== Secreted proteins of human colon cancer-associated fibroblasts treated with control siRNA ==

Primary fibroblasts isolated from human colon tumours were transfected with a non-targeting control siRNA. After 72 h they were washed and kept for 6 h in serum-free medium, and the proteins released into that medium were collected for analysis. These cells serve as the control for a WNT2 knockdown; WNT2 is a Wnt ligand that colon cancer-associated fibroblasts make and that is thought to promote blood vessel growth.

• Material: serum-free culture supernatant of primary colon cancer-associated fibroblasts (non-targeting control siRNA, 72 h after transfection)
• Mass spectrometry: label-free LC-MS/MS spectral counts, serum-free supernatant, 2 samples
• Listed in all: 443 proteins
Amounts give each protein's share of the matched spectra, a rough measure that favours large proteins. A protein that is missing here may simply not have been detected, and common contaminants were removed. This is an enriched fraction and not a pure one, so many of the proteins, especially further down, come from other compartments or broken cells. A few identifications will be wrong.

symbol	protein_id	amount (%)	known_location
FN1	P02751	3.8	secreted and extracellular space
COL6A3	P12111	2.9	secreted and extracellular space
COL12A1	Q99715	2.6	secreted and extracellular space
HSPG2	P98160	2.3	secreted and extracellular space
COL1A2	P08123	2.2	secreted and extracellular space
LAMA2	P24043	2.2	secreted and extracellular space
SVEP1	Q4LDE5	2	secreted and nucleus
LAMA4	Q16363	1.8	secreted and extracellular space
LAMC1	P11047	1.8	secreted and extracellular space
LAMB1	P07942	1.7	secreted and extracellular space
COL1A1	P02452	1.6	secreted and extracellular space
THBS1	P07996	1.5	secreted and cell surface
LAMA5	O15230	1.4	secreted and extracellular space
COL6A1	P12109	1.4	secreted and extracellular space
COL3A1	P02461	1.3	secreted and extracellular space
PXDN	Q92626	1.2	secreted and extracellular space
MMP2	P08253	1.1	secreted and extracellular space
NID1	P14543	0.97	secreted and extracellular space
TGFBI	Q15582	0.93	secreted and extracellular space
FLNA	P21333	0.88	cytoplasm and cell cortex
QSOX1	O00391	0.81	Golgi and secreted
NID2	Q14112	0.8	secreted and extracellular space
C1S	P09871	0.76	secreted and cell surface
C1R	P00736	0.76	secreted and cell surface
FBLN1	P23142	0.72	secreted and extracellular space
LAMB2	P55268	0.7	secreted and extracellular space
DCN	P07585	0.59	secreted and extracellular space
MATN2	O00339	0.59	secreted
SERPINH1	P50454	0.57	endoplasmic reticulum
COL5A2	P05997	0.55	secreted and extracellular space
PKM	P14618	0.55	cytoplasm and nucleus
ACTB	P60709	0.55	cytoplasm and cytoskeleton
SPARC	P09486	0.55	secreted and extracellular space
NUCB1	Q02818	0.55	Golgi and cytoplasm
MYH9	P35579	0.54	cytoplasm and cytoskeleton
ACTN1	P12814	0.53	cytoplasm and cytoskeleton
HGF	P14210	0.53	
ECM1	Q16610	0.51	secreted and extracellular space
PCOLCE	Q15113	0.51	secreted
COL6A2	P12110	0.5	secreted and extracellular space
EMILIN1	Q9Y6C2	0.5	secreted and extracellular space
CFH	P08603	0.48	secreted
VIM	P08670	0.47	cytoplasm and cytoskeleton
LTBP1	Q14766	0.47	secreted and extracellular space
EEF2	P13639	0.46	cytoplasm and nucleus
COL14A1	Q05707	0.45	secreted and extracellular space
AGRN	O00468	0.45	secreted and extracellular space
HSPA8	P11142	0.45	cytoplasm and melanosome
CALU	O43852	0.44	endoplasmic reticulum and Golgi
AEBP1	Q8IUX7	0.44	secreted and cytoplasm
GAPDH	P04406	0.43	cytoplasm and cytosol
ANGPTL2	Q9UKU9	0.43	secreted
C4B	P0C0L5	0.41	secreted and synapse
LUM	P51884	0.41	secreted and extracellular space
EFEMP1	Q12805	0.41	secreted and extracellular space
COL7A1	Q02388	0.4	secreted and extracellular space
CSPG4	Q6UVK1	0.4	cell membrane and apical cell membrane
COL5A1	P20908	0.4	secreted and extracellular space
FSTL1	Q12841	0.4	secreted
ENO1	P06733	0.39	cytoplasm and cell membrane
COL18A1	P39060	0.38	secreted and extracellular space
CTSB	P07858	0.37	lysosome and melanosome
C4A	P0C0L4	0.37	secreted and synapse
ANXA2	P07355	0.36	secreted and extracellular space
OLFML3	Q9NRN5	0.35	secreted
LTBP2	Q14767	0.35	secreted and extracellular space
ANXA5	P08758	0.34	
MSN	P26038	0.34	cell membrane and cytoplasm
VCL	P18206	0.33	cell membrane and cell junction
PGK1	P00558	0.33	cytoplasm and cytosol
IGFBP5	P24593	0.33	secreted and cytoplasm
CFD	P00746	0.33	secreted
RCN1	Q15293	0.33	endoplasmic reticulum
TUBA1B	P68363	0.32	cytoplasm and cytoskeleton
LRP1	Q07954	0.32	cell membrane and membrane
VCAN	P13611	0.32	secreted and extracellular space
C3	P01024	0.32	secreted and cell surface
HSPA5	P11021	0.31	endoplasmic reticulum and melanosome
SPON2	Q9BUD6	0.31	secreted and extracellular space
PODN	Q7Z5L7	0.31	secreted and extracellular space
TLN1	Q9Y490	0.3	cell projection and ruffle membrane
LTBP4	Q8N2S1	0.3	secreted and extracellular space
PLOD1	Q02809	0.3	rough endoplasmic reticulum membrane
IGFBP4	P22692	0.3	secreted
CLSTN1	O94985	0.3	postsynaptic cell membrane and endoplasmic reticulum
TUBB	P07437	0.29	cytoplasm and cytoskeleton
APP	P05067	0.29	cell membrane and membrane
ALDOA	P04075	0.29	cytoplasm and myofibril
IGFBP7	Q16270	0.29	secreted
TKT	P29401	0.28	
APOE	P02649	0.28	secreted and extracellular space
MASP1	P48740	0.27	secreted
LOXL2	Q9Y4K0	0.27	secreted and extracellular space
SERPINF1	P36955	0.27	secreted and melanosome
VCP	P55072	0.26	cytoplasm and cytosol
HSP90AA1	P07900	0.26	nucleus and cytoplasm
EEF1A1	P68104	0.26	cytoplasm and nucleus
CHI3L1	P36222	0.26	secreted and extracellular space
ANXA1	P04083	0.25	nucleus and cytoplasm
SDF4	Q9BRK5	0.25	Golgi and cytoplasm
DKK3	Q9UBP4	0.25	secreted
GPC1	P35052	0.24	cell membrane and endosome
ACTN4	O43707	0.24	nucleus and cytoplasm
YWHAE	P62258	0.24	nucleus and cytoplasm
CFL1	P23528	0.24	nucleus and cytoplasm
COL15A1	P39059	0.24	secreted and extracellular space
PDIA3	P30101	0.24	endoplasmic reticulum and melanosome
POSTN	Q15063	0.23	Golgi and secreted
TIMP2	P16035	0.23	secreted
CSF1	P09603	0.23	cell membrane and secreted
FASN	P49327	0.22	cytoplasm and melanosome
LGALS3BP	Q08380	0.22	secreted and extracellular space
NEO1	Q92859	0.22	cell membrane
TPI1	P60174	0.22	cytoplasm
PAMR1	Q6UXH9	0.22	secreted
IGF2R	P11717	0.21	Golgi and endosome membrane
PTK7	Q13308	0.21	membrane and cell junction
HTRA1	Q92743	0.21	cell membrane and secreted
P4HB	P07237	0.21	endoplasmic reticulum and melanosome
WDR1	O75083	0.21	cytoplasm and cytoskeleton
THBS2	P35442	0.21	
PSAP	P07602	0.21	lysosome and secreted
TNXB	P22105	0.2	secreted and extracellular space
PLEC	Q15149	0.2	cytoplasm and cytoskeleton
MRC2	Q9UBG0	0.2	membrane
PRDX1	Q06830	0.2	cytoplasm and melanosome
CD248	Q9HCU0	0.2	membrane
ADAMTS1	Q9UHI8	0.2	secreted and extracellular space
CLTC	Q00610	0.19	cytoplasmic vesicle membrane and membrane
SRPX	P78539	0.19	cell surface
LGALS1	P09382	0.19	secreted and extracellular space
SERPING1	P05155	0.19	secreted
TPM4	P67936	0.19	cytoplasm and cytoskeleton
HNRNPK	P61978	0.19	cytoplasm and nucleus
LDHB	P07195	0.19	cytoplasm and mitochondrion
GSN	P06396	0.19	cytoplasm and cytoskeleton
SERPINE1	P05121	0.19	secreted
THBS3	P49746	0.18	
HSP90AB1	P08238	0.18	cytoplasm and melanosome
TIMP1	P01033	0.18	secreted
PPIA	P62937	0.18	cytoplasm and secreted
CLU	P10909	0.18	secreted and cytoplasm
CRISPLD2	Q9H0B8	0.17	secreted
PDLIM1	O00151	0.17	cytoplasm and cytoskeleton
PLTP	P55058	0.17	secreted and nucleus
LMNA	P02545	0.17	nucleus and nucleoplasm
PRDX6	P30041	0.17	cytoplasm and lysosome
EFEMP2	O95967	0.17	secreted and extracellular space
EIF4A1	P60842	0.17	cytoplasm and perinuclear region
AHNAK	Q09666	0.16	nucleus
DPYSL2	Q16555	0.16	cytoplasm and cytosol
NCL	P19338	0.15	nucleus and nucleolus
MFGE8	Q08431	0.15	membrane and secreted
GAS6	Q14393	0.15	secreted
ADAM10	O14672	0.15	cell membrane and Golgi
FBN1	P35555	0.14	secreted and extracellular space
OLFML2B	Q68BL8	0.14	secreted
GDI2	P50395	0.14	cytoplasm and membrane
NRP2	O60462	0.14	membrane and secreted
PROCR	Q9UNN8	0.14	membrane
PTGDS	P41222	0.14	rough endoplasmic reticulum and nucleus
TAGLN2	P37802	0.14	
PCSK9	Q8NBP7	0.14	cytoplasm and secreted
COL4A2	P08572	0.13	secreted and extracellular space
NPM1	P06748	0.13	nucleus and nucleolus
NME1	P15531	0.13	cytoplasm and nucleus
MFAP4	P55083	0.13	secreted and extracellular space
CLEC11A	Q9Y240	0.13	cytoplasm and secreted
CST3	P01034	0.13	secreted
B4GALT1	P15291	0.13	Golgi and cell membrane
FLNB	O75369	0.12	cytoplasm and cell cortex
G6PD	P11413	0.12	cytoplasm and cytosol
CALM1	P62158	0.12	
FLNC	Q14315	0.12	cytoplasm and membrane
LDHA	P00338	0.12	cytoplasm
IGFBP3	P17936	0.12	secreted and nucleus
YWHAZ	P63104	0.12	cytoplasm and melanosome
ADAM9	Q13443	0.12	cell membrane and secreted
COL4A1	P02462	0.12	secreted and extracellular space
VASN	Q6EMK4	0.12	membrane and secreted
PFN1	P07737	0.12	cytoplasm and cytoskeleton
CDH11	P55287	0.12	cell membrane
SPTAN1	Q13813	0.12	cytoplasm and cytoskeleton
S100A9	P06702	0.12	secreted and cytoplasm
CLIC1	O00299	0.12	nucleus and cytoplasm
PLAT	P00750	0.12	secreted and extracellular space
ACLY	P53396	0.11	cytoplasm and cytosol
C1QTNF5	Q9BXJ0	0.11	secreted
GARS1	P41250	0.11	cytoplasm and cell projection
RNH1	P13489	0.11	cytoplasm and nucleus
FSCN1	Q16658	0.11	cytoplasm and cytosol
GALNT2	Q10471	0.11	Golgi and secreted
SCUBE1	Q8IWY4	0.11	secreted and cell membrane
TFPI	P10646	0.11	secreted and microsome membrane
LOX	P28300	0.11	secreted and extracellular space
PLAU	P00749	0.11	secreted
AGT	P01019	0.11	secreted
DDX39B	Q13838	0.1	nucleus and cytoplasm
ACTR3	P61158	0.1	cytoplasm and cytoskeleton
HSP90B1	P14625	0.1	endoplasmic reticulum and sarcoplasmic reticulum lumen
UBA1	P22314	0.1	cytoplasm and mitochondrion
PGD	P52209	0.1	cytoplasm
PPIB	P23284	0.1	virion and endoplasmic reticulum
GSTO1	P78417	0.099	cytoplasm and cytosol
CTHRC1	Q96CG8	0.099	secreted and extracellular space
GSTP1	P09211	0.099	cytoplasm and mitochondrion
AKR1B1	P15121	0.099	cytoplasm
EIF5A	P63241	0.099	cytoplasm and nucleus
HLA-C	P10321	0.099	cell membrane and endoplasmic reticulum
TAGLN	Q01995	0.099	cytoplasm
CTSD	P07339	0.099	lysosome and melanosome
CALR	P27797	0.099	endoplasmic reticulum and cytoplasm
MMP19	Q99542	0.099	secreted and extracellular space
ISLR	O14498	0.099	secreted
H4C1	P62805	0.098	nucleus and chromosome
GOLM1	Q8NBJ4	0.098	Golgi
LGALS7	P47929	0.098	cytoplasm and nucleus
KPNB1	Q14974	0.089	cytoplasm and nucleus
TXNRD1	Q16881	0.088	cytoplasm and nucleus
PROS1	P07225	0.088	secreted
SNED1	Q8TER0	0.088	secreted and extracellular space
RPS8	P62241	0.088	cytoplasm and membrane
FKBP10	Q96AY3	0.088	endoplasmic reticulum
MAN1A1	P33908	0.088	Golgi
HNRNPA1	P09651	0.088	nucleus and cytoplasm
MYL6	P60660	0.088	
PGAM1	P18669	0.088	
CBR1	P16152	0.088	cytoplasm
FBN2	P35556	0.088	secreted and extracellular space
BGN	P21810	0.088	secreted and extracellular space
MINPP1	Q9UNW1	0.088	endoplasmic reticulum and secreted
MXRA5	Q9NR99	0.088	secreted
HNRNPA2B1	P22626	0.087	nucleus and nucleoplasm
FABP5	Q01469	0.087	cytoplasm and nucleus
PRSS23	O95084	0.087	secreted
SULF2	Q8IWU5	0.087	endoplasmic reticulum and Golgi
CD14	P08571	0.087	cell membrane and secreted
MAP4	P27816	0.078	cytoplasm and cytoskeleton
WARS1	P23381	0.078	cytoplasm
NUCB2	P80303	0.077	Golgi and membrane
IDH1	O75874	0.077	cytoplasm and cytosol
PARK7	Q99497	0.077	cell membrane and cytoplasm
MYL12B	O14950	0.077	
ANXA6	P08133	0.077	cytoplasm and melanosome
MAN2A1	Q16706	0.077	Golgi
IGF2	P01344	0.077	secreted
GLO1	Q04760	0.077	
FAT1	Q14517	0.077	cell membrane and nucleus
GANAB	Q14697	0.077	endoplasmic reticulum and Golgi
ANTXR1	Q9H6X2	0.077	cell membrane and cell projection
GNPTG	Q9UJJ9	0.077	secreted and Golgi
CD44	P16070	0.077	cell membrane and cell projection
BMP1	P13497	0.077	Golgi and secreted
PTX3	P26022	0.077	secreted
SOD3	P08294	0.077	secreted and extracellular space
YWHAQ	P27348	0.077	cytoplasm
EEF1D	P29692	0.077	nucleus
PLOD2	O00469	0.077	rough endoplasmic reticulum membrane
HSPB1	P04792	0.077	cytoplasm and nucleus
MXRA8	Q9BRK3	0.077	cell membrane and cell junction
PAM	P19021	0.077	cytoplasmic vesicle and secretory vesicle membrane
ATP6AP1	Q15904	0.077	endoplasmic reticulum and cytoplasmic vesicle
CAP1	Q01518	0.077	cell membrane
STC1	P52823	0.077	secreted
RPLP0	P05388	0.067	nucleus and cytoplasm
TGM2	P21980	0.067	cytoplasm and cytosol
RPS27A	P62979	0.066	cytoplasm and nucleus
VCAM1	P19320	0.066	cell membrane and secreted
ARHGDIA	P52565	0.066	cytoplasm
HNRNPH1	P31943	0.066	nucleus and nucleoplasm
RPS12	P25398	0.066	cytoplasm and nucleus
TPM3	P06753	0.066	cytoplasm and cytoskeleton
MVP	Q14764	0.066	cytoplasm and nucleus
RPSA	P08865	0.066	cell membrane and cytoplasm
ALCAM	Q13740	0.066	cell membrane and cell projection
PSAT1	Q9Y617	0.066	
FTL	P02792	0.066	cytoplasmic vesicle and autophagosome
TPT1	P13693	0.066	cytoplasm
PDIA4	P13667	0.066	endoplasmic reticulum and melanosome
HNRNPD	Q14103	0.066	nucleus and cytoplasm
LGALS3	P17931	0.066	cytoplasm and nucleus
PCDH7	O60245	0.066	cell membrane
TALDO1	P37837	0.066	nucleus and cytoplasm
NNMT	P40261	0.066	cytoplasm
FIBIN	Q8TAL6	0.066	secreted and Golgi
CLIC4	Q9Y696	0.066	cytoplasm and cytoskeleton
NAP1L1	P55209	0.066	nucleus and melanosome
YWHAG	P61981	0.066	cytoplasm and cytosol
FAM20C	Q8IXL6	0.065	Golgi and secreted
ADH1B	P00325	0.056	cytoplasm
CALD1	Q05682	0.056	cytoplasm and cytoskeleton
SERPINB6	P35237	0.056	cytoplasm
SET	Q01105	0.056	cytoplasm and cytosol
ADH5	P11766	0.056	cytoplasm
CD109	Q6YHK3	0.056	cell membrane
GPI	P06744	0.056	cytoplasm and secreted
H2BC12	O60814	0.055	nucleus and chromosome
FTH1	P02794	0.055	cytoplasm and lysosome
SSB	P05455	0.055	nucleus
HNRNPC	P07910	0.055	nucleus
HMGB1	P09429	0.055	nucleus and chromosome
ANP32B	Q92688	0.055	nucleus and cytoplasm
SDC4	P31431	0.055	membrane and secreted
CCT3	P49368	0.055	cytoplasm
SEPTIN2	Q15019	0.055	cytoplasm and cytoskeleton
RPL5	P46777	0.055	cytoplasm and nucleus
CCDC80	Q76M96	0.055	secreted and extracellular space
PLIN3	O60664	0.055	lipid droplet and endosome membrane
TXN	P10599	0.055	nucleus and cytoplasm
PDGFRA	P16234	0.055	cell membrane and cell projection
TXNDC5	Q8NBS9	0.055	endoplasmic reticulum
SERPINE2	P07093	0.055	secreted and extracellular space
H2AC4	P04908	0.055	nucleus and chromosome
DAG1	Q14118	0.055	secreted and extracellular space
ATRN	O75882	0.055	cell membrane and secreted
FAM3C	Q92520	0.055	secreted and cytoplasmic vesicle
SYNCRIP	O60506	0.055	cytoplasm and microsome
C1RL	Q9NZP8	0.055	secreted
COTL1	Q14019	0.055	cytoplasm and cytoskeleton
SDCBP	O00560	0.055	cell junction and focal adhesion
RPS16	P62249	0.055	cytoplasm and nucleus
DCHS1	Q96JQ0	0.055	cell membrane
COL16A1	Q07092	0.055	secreted and extracellular space
RARRES2	Q99969	0.055	secreted
HSPA1A	P08107	0.055	
CNPY2	Q9Y2B0	0.054	endoplasmic reticulum
IGFBP6	P24592	0.054	secreted
GASK1B	Q6UWH4	0.054	Golgi
SRPX2	O60687	0.054	secreted and cytoplasm
CTSC	P53634	0.054	lysosome
ITIH5	Q86UX2	0.054	secreted
CCT7	Q99832	0.045	cytoplasm
CCT2	P78371	0.045	cytoplasm
ATIC	P31939	0.045	cytoplasm and cytosol
EEF1B2	P24534	0.045	
C2	P06681	0.045	secreted and cell surface
IQGAP1	P46940	0.045	cell membrane and nucleus
CAPZB	P47756	0.044	cytoplasm and cytoskeleton
TCP1	P17987	0.044	cytoplasm and cytosol
PRDX5	P30044	0.044	mitochondrion and cytoplasm
AHCY	P23526	0.044	cytoplasm and melanosome
RPL10A	P62906	0.044	cytoplasm
FBLN2	P98095	0.044	secreted and extracellular space
SARS1	P49591	0.044	cytoplasm and nucleus
CAPZA1	P52907	0.044	cytoplasm and cytoskeleton
RPS4X	P62701	0.044	cytoplasm and nucleus
UGP2	Q16851	0.044	cytoplasm
STC2	O76061	0.044	secreted
RCN3	Q96D15	0.044	endoplasmic reticulum
UBE2V1	Q13404	0.044	nucleus
HNRNPAB	Q99729	0.044	nucleus and cytoplasm
TXNDC17	Q9BRA2	0.044	cytoplasm
TWSG1	Q9GZX9	0.044	secreted
ARPC2	O15144	0.044	cytoplasm and cytoskeleton
YBX1	P67809	0.044	cytoplasm and nucleus
RPL7A	P62424	0.044	cytoplasm
ATP6AP2	O75787	0.044	endoplasmic reticulum and lysosome
YWHAH	Q04917	0.044	
PRDX2	P32119	0.044	cytoplasm
KRT8	P05787	0.044	cytoplasm and nucleus
DBI	P07108	0.044	endoplasmic reticulum and Golgi
SSC5D	A1L4H1	0.044	secreted and cytoplasm
UCHL1	P09936	0.044	cytoplasm and endoplasmic reticulum
GRN	P28799	0.044	secreted and lysosome
HSPA4	P34932	0.044	cytoplasm
RPS3A	P61247	0.044	cytoplasm and nucleus
RPLP2	P05387	0.044	
GM2A	P17900	0.044	lysosome
TPST1	O60507	0.044	Golgi
S100A8	P05109	0.044	secreted and cytoplasm
B4GAT1	O43505	0.044	Golgi
ADAMTS2	O95450	0.044	secreted and extracellular space
PEBP1	P30086	0.044	cytoplasm
SELENOP	P49908	0.044	secreted
OAF	Q86UD1	0.044	
RPL30	P62888	0.044	cytoplasm
RACK1	P63244	0.044	cell membrane and cytoplasm
FKBP1A	P62942	0.044	cytoplasm and cytosol
OS9	Q13438	0.043	endoplasmic reticulum
SFN	P31947	0.043	cytoplasm and nucleus
F10	P00742	0.043	secreted
MMP3	P08254	0.043	secreted and extracellular space
EXT1	Q16394	0.043	Golgi and endoplasmic reticulum
NAMPT	P43490	0.034	nucleus and cytoplasm
GPX3	P22352	0.034	secreted
CAST	P20810	0.034	
XRCC6	P12956	0.034	nucleus and chromosome
PCBP1	Q15365	0.034	nucleus and cytoplasm
PA2G4	Q9UQ80	0.034	cytoplasm and nucleus
SEPTIN11	Q9NVA2	0.034	cytoplasm and cytoskeleton
HSPD1	P10809	0.034	mitochondrion
CCT6A	P40227	0.033	cytoplasm
HARS1	P12081	0.033	cytoplasm
ESD	P10768	0.033	cytoplasm and cytoplasmic vesicle
CD81	P60033	0.033	cell membrane and basolateral cell membrane
CCT8	P50990	0.033	cytoplasm and cytoskeleton
STIP1	P31948	0.033	cytoplasm and nucleus
PDIA6	Q15084	0.033	endoplasmic reticulum and cell membrane
PSMA4	P25789	0.033	cytoplasm and nucleus
SND1	Q7KZF4	0.033	cytoplasm and nucleus
SERBP1	Q8NC51	0.033	cytoplasm and nucleus
RPS2	P15880	0.033	cytoplasm and nucleus
SNRPB	P14678	0.033	cytoplasm and cytosol
TGFBR3	Q03167	0.033	cell membrane and secreted
TMSB4X	P62328	0.033	cytoplasm and cytoskeleton
PDCD6IP	Q8WUM4	0.033	cytoplasm and cytosol
CYGB	Q8WWM9	0.033	cytoplasm and nucleus
CTSL	P07711	0.033	lysosome and apical cell membrane
MYDGF	Q969H8	0.033	secreted and endoplasmic reticulum
LTBP3	Q9NS15	0.033	secreted and extracellular space
HEXB	P07686	0.033	lysosome and cytoplasmic vesicle
AP2A1	O95782	0.033	cell membrane and membrane
HYOU1	Q9Y4L1	0.033	endoplasmic reticulum
TNFRSF21	O75509	0.033	cell membrane
ARPC1B	O15143	0.033	cytoplasm and cytoskeleton
EFHD2	Q96C19	0.033	membrane raft
SHISA5	Q8N114	0.033	endoplasmic reticulum and nucleus
RECK	O95980	0.033	cell membrane
CDC37	Q16543	0.033	cytoplasm
METRNL	Q641Q3	0.033	secreted
NPC2	P61916	0.033	secreted and endoplasmic reticulum
CRTAP	O75718	0.033	secreted and extracellular space
NACA	E9PAV3	0.033	cytoplasm and nucleus
FST	P19883	0.033	secreted and nucleus
PTPRG	P23470	0.033	membrane
CSTB	P04080	0.033	cytoplasm and nucleus
RPL14	P50914	0.033	cytoplasm
ARF3	P61204	0.033	Golgi and cytoplasm
THBS4	P35443	0.033	endoplasmic reticulum and sarcoplasmic reticulum
RPS18	P62269	0.033	cytoplasm
RPS21	P63220	0.033	cytoplasm and cytosol
CYCS	P99999	0.033	mitochondrion
PSME1	Q06323	0.033	
FMOD	Q06828	0.033	secreted and extracellular space
MGAT5	Q09328	0.033	Golgi and secreted
PTGES3	Q15185	0.033	cytoplasm
MMP1	P03956	0.032	secreted and extracellular space
CLEC3B	P05452	0.032	secreted
DSTN	P60981	0.032	
APLP2	Q06481	0.032	cell membrane and nucleus
PDGFD	Q9GZP0	0.032	secreted
PDGFC	Q9NRA1	0.032	cytoplasm and cytosol
RNASE4	P34096	0.032	secreted

Fibronectin, collagens I, III, VI and XII, the laminin chains, perlecan (HSPG2) and nidogens lead the list, so it is dominated by the extracellular matrix and basement membrane that activated fibroblasts deposit. Secreted factors linked to tumour stroma and angiogenesis also appear, including HGF, MMP2, SPARC, thrombospondin-1 and AEBP1. Cytoplasmic proteins such as actin, GAPDH, pyruvate kinase and ribosomal proteins are also present, most likely released from damaged or dying cells, so not every protein detected is actively secreted. Values are each protein's share of all spectra counted in the sample, not absolute amounts.